Sus scrofa XP_003126763.1 – NADH dehydrogenase

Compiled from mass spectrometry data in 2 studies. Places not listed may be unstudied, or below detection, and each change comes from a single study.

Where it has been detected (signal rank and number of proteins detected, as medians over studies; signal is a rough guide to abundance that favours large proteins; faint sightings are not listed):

heart [no. 310 of 1300 (2 studies, 300 to 310)]
skeletal muscle (thigh) [no. 760 of 1700 (1 study)]
skeletal muscle [no. 800 of 1800 (2 studies, 610 to 1000)]
skeletal muscle (upper arm) [no. 790 of 1600 (1 study)]
biceps femoris muscle [no. 620 of 910 (1 study)]

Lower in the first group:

DMD exon 52 deletion vs wild type, younger than 1 week [skeletal muscle of domestic pigs]: 1.8× (n=4)